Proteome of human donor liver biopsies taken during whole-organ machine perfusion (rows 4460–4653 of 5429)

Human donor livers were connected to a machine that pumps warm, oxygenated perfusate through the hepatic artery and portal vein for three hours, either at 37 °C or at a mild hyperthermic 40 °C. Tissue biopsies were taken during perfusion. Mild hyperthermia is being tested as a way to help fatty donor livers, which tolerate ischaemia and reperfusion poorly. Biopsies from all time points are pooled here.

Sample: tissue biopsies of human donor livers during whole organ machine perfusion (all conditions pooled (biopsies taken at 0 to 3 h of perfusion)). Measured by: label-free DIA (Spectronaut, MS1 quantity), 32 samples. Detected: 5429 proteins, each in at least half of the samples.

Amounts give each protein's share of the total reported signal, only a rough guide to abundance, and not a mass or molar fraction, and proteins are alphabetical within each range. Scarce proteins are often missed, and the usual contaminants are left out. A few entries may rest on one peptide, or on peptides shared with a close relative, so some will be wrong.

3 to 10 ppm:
symbol	protein
ABCA1	Phospholipid-transporting ATPase ABCA1
ABCA10	ATP-binding cassette sub-family A member 10
ACBD4	Acyl-CoA-binding domain-containing protein 4
ACP5	Tartrate-resistant acid phosphatase type 5
ADCK5	Uncharacterized aarF domain-containing protein kinase 5
AGAP3	Arf-GAP with GTPase, ANK repeat and PH domain-containing protein 3
AGTRAP	Type-1 angiotensin II receptor-associated protein
AIF1	Allograft inflammatory factor 1
ALMS1	Centrosome-associated protein ALMS1
AMDHD2	N-acetylglucosamine-6-phosphate deacetylase
ANAPC7	Anaphase-promoting complex subunit 7
ANKRD42	Ankyrin repeat domain-containing protein 42
APP	Amyloid-beta precursor protein
ARHGAP25	Rho GTPase-activating protein 25
ARID1A	AT-rich interactive domain-containing protein 1A
ARMH3	Armadillo-like helical domain-containing protein 3
ATP2C1	Calcium-transporting ATPase type 2C member 1
B3GLCT	Beta-1,3-glucosyltransferase
BAD	Bcl2-associated agonist of cell death
BAZ1B	Tyrosine-protein kinase BAZ1B
BCAS3	BCAS3 microtubule associated cell migration factor
BIRC6	Dual E2 ubiquitin-conjugating enzyme/E3 ubiquitin-protein ligase BIRC6
BRD4/BRD2	Bromodomain-containing protein 4
BTAF1	TATA-binding protein-associated factor 172
CAV2	Caveolin-2
CCNT1	Cyclin-T1
CCPG1	Cell cycle progression protein 1
CD180	CD180 antigen
COL12A1	Collagen alpha-1(XII) chain
COX11	Cytochrome c oxidase assembly protein COX11, mitochondrial
CPEB4	Cytoplasmic polyadenylation element-binding protein 4
CPSF2	Cleavage and polyadenylation specificity factor subunit 2
CPSF3	Cleavage and polyadenylation specificity factor subunit 3
CRLS1	Cardiolipin synthase (CMP-forming)
CTPS2	CTP synthase 2
CYP2U1	Cytochrome P450 2U1
CYP3A7	Cytochrome P450 3A7
DENND11	DENN domain-containing protein 11
DHX8	ATP-dependent RNA helicase DHX8
DICER1	Endoribonuclease Dicer
DPY19L3	Protein C-mannosyl-transferase DPY19L3
ECM1	Extracellular matrix protein 1
EEPD1	Endonuclease/exonuclease/phosphatase family domain-containing protein 1
EIPR1	EARP and GARP complex-interacting protein 1
ERO1B	ERO1-like protein beta
ETNPPL	Ethanolamine-phosphate phospho-lyase
EVL	Ena/VASP-like protein
EXOC3L2	Exocyst complex component 3-like protein 2
EXOC6B	Exocyst complex component 6B
FAM210A	Protein FAM210A
FAM91A1	Protein FAM91A1
FBXO2	F-box only protein 2
FBXO38	F-box only protein 38
FES	Tyrosine-protein kinase Fes/Fps
GATAD2B	Transcriptional repressor p66-beta
GATB	Glutamyl-tRNA(Gln) amidotransferase subunit B, mitochondrial
GBP2	Guanylate-binding protein 2
GCC2	GRIP and coiled-coil domain-containing protein 2
GDPD4	Glycerophosphodiester phosphodiesterase domain-containing protein 4
GIMAP7	GTPase IMAP family member 7
GTPBP1	GTP-binding protein 1
HDAC3	Histone deacetylase 3
HMCN1	Hemicentin-1
HVCN1	Voltage-gated hydrogen channel 1
IGFBP4	Insulin-like growth factor-binding protein 4
INTS4	Integrator complex subunit 4
KDM1A	Lysine-specific histone demethylase 1A
KIF1B	Kinesin-like protein KIF1B
KLKB1	Plasma kallikrein
LAMC1	Laminin subunit gamma-1
LEMD3	Inner nuclear membrane protein Man1
LHFPL2	LHFPL tetraspan subfamily member 2 protein
LMBRD2	G-protein coupled receptor-associated protein LMBRD2
LPCAT2	Lysophosphatidylcholine acyltransferase 2
LYRM4	LYR motif-containing protein 4
MAGI3	Membrane-associated guanylate kinase, WW and PDZ domain-containing protein 3
MAP2K6	Dual specificity mitogen-activated protein kinase kinase 6
MCM3	DNA replication licensing factor MCM3
MCOLN1	Mucolipin-1
MEPCE	7SK snRNA methylphosphate capping enzyme
MET	Hepatocyte growth factor receptor
METTL3	N(6)-adenosine-methyltransferase catalytic subunit METTL3
MLXIPL	Carbohydrate-responsive element-binding protein
MPG	DNA-3-methyladenine glycosylase
MPHOSPH10	U3 small nucleolar ribonucleoprotein protein MPP10
MRPS18C	Small ribosomal subunit protein bS18m
MTMR6	Phosphatidylinositol-3,5-bisphosphate 3-phosphatase MTMR6
MTRR	Methionine synthase reductase
NCBP2AS2	Protein NCBP2AS2
NGEF	Ephexin-1
NGLY1	Peptide-N(4)-(N-acetyl-beta-glucosaminyl)asparagine amidase
NPL	N-acetylneuraminate lyase
NRBP2	Nuclear receptor-binding protein 2
NUP107	Nuclear pore complex protein Nup107
NUP85	Nuclear pore complex protein Nup85
OGFOD2	2-oxoglutarate and iron-dependent oxygenase domain-containing protein 2
OPTN	Optineurin
P2RY1	P2Y purinoceptor 1
PAFAH1B3	Platelet-activating factor acetylhydrolase IB subunit alpha1
PANX1	Pannexin-1
PDCD5	Programmed cell death protein 5
PDGFRB	Platelet-derived growth factor receptor beta
PEX10	Peroxisome biogenesis factor 10
PEX26	Peroxisome assembly protein 26
PFDN2	Prefoldin subunit 2
PHF3	PHD finger protein 3
PHPT1	14 kDa phosphohistidine phosphatase
PIK3C2A	Phosphatidylinositol 4-phosphate 3-kinase C2 domain-containing subunit alpha
PKN1	Serine/threonine-protein kinase N1
PLA2G10	Group 10 secretory phospholipase A2
PLD1	Phospholipase D1
PLEKHA1	Pleckstrin homology domain-containing family A member 1
PLVAP	Plasmalemma vesicle-associated protein
PLXND1	Plexin-D1
PPIE	Peptidyl-prolyl cis-trans isomerase E
PPIL4	Peptidyl-prolyl cis-trans isomerase-like 4
PPP1R9B	Neurabin-2
PPP2R1B	Serine/threonine-protein phosphatase 2A 65 kDa regulatory subunit A beta isoform
PPP2R2D	Serine/threonine-protein phosphatase 2A 55 kDa regulatory subunit B delta isoform
PPT2	Lysosomal thioesterase PPT2
PQBP1	Polyglutamine-binding protein 1
PRODH	Proline dehydrogenase 1, mitochondrial
PRPF38B	Pre-mRNA-splicing factor 38B
PSEN2	Presenilin-2
PTPN3	Tyrosine-protein phosphatase non-receptor type 3
PTPRA	Receptor-type tyrosine-protein phosphatase alpha
PTPRE	Receptor-type tyrosine-protein phosphatase epsilon
PTPRJ	Receptor-type tyrosine-protein phosphatase eta
PUM2	Pumilio homolog 2
PXDN	Peroxidasin homolog
RABAC1	Prenylated Rab acceptor protein 1
RAD23A	UV excision repair protein RAD23 homolog A
RAF1	RAF proto-oncogene serine/threonine-protein kinase
RALGAPA2	Ral GTPase-activating protein subunit alpha-2
RASA3	Ras GTPase-activating protein 3
RFFL	E3 ubiquitin-protein ligase rififylin
RLIG1	RNA ligase 1
RNASET2	Ribonuclease T2
RPRD1A	Regulation of nuclear pre-mRNA domain-containing protein 1A
RUFY3	Protein RUFY3
RWDD2B	RWD domain-containing protein 2B
SDC1	Syndecan-1
SETD7	Histone-lysine N-methyltransferase SETD7
SGF29	SAGA-associated factor 29
SIDT2	SID1 transmembrane family member 2
SLC25A17	Peroxisomal membrane protein PMP34
SLC39A9	Zinc transporter ZIP9
SLC47A1	Multidrug and toxin extrusion protein 1
SLC9A6	Sodium/hydrogen exchanger 6
SMAD3	Mothers against decapentaplegic homolog 3
SMIM11	Small integral membrane protein 11
SMIM12	Small integral membrane protein 12
SMN1	Survival motor neuron protein
SNX18	Sorting nexin-18
SPATA31E1	Spermatogenesis-associated protein 31E1
SRC	Proto-oncogene tyrosine-protein kinase Src
SRSF9	Serine/arginine-rich splicing factor 9
STAG1	Cohesin subunit SA-1
STRIP1	Striatin-interacting protein 1
TERF2	Telomeric repeat-binding factor 2
TFIP11	Tuftelin-interacting protein 11
THEMIS2	Protein THEMIS2
THOC1	THO complex subunit 1
TMEM115	Transmembrane protein 115
TMEM209	Transmembrane protein 209
TMEM9B	Transmembrane protein 9B
TOE1	Target of EGR1 protein 1
TRADD	Tumor necrosis factor receptor type 1-associated DEATH domain protein
TRIM5	Tripartite motif-containing protein 5
TRIP11	Thyroid receptor-interacting protein 11
TRIP12	E3 ubiquitin-protein ligase TRIP12
TTC19	Tetratricopeptide repeat protein 19, mitochondrial
TTC24	Tetratricopeptide repeat protein 24
TTR	Transthyretin
TXNDC15	Thioredoxin domain-containing protein 15
UBE2G2	Ubiquitin-conjugating enzyme E2 G2
UBE2H	Ubiquitin-conjugating enzyme E2 H
UBQLN2	Ubiquilin-2
UCK1	Uridine-cytidine kinase 1
USP12	Ubiquitin carboxyl-terminal hydrolase 12
USP30	Ubiquitin carboxyl-terminal hydrolase 30
UTP20	Small subunit processome component 20 homolog
VPS11	Vacuolar protein sorting-associated protein 11 homolog
VPS50	Syndetin
VWA1	von Willebrand factor A domain-containing protein 1
WDR12	Ribosome biogenesis protein WDR12
WDR37	WD repeat-containing protein 37
WRNIP1	ATPase WRNIP1
XPC	DNA repair protein complementing XP-C cells
XPO4	Exportin-4
XRCC4	DNA repair protein XRCC4
XRN1	5'-3' exoribonuclease 1
YBX3	Y-box-binding protein 3
ZNF622	Cytoplasmic 60S subunit biogenesis factor ZNF622